**Fibrinopeptide B (1-11)**

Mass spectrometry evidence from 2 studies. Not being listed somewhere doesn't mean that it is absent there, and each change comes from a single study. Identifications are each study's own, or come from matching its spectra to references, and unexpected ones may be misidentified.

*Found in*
• blood serum (Homo sapiens)  1 study
• blood serum (Homo sapiens with Plasmodium falciparum)  1 study
• blood plasma (Homo sapiens)  1 study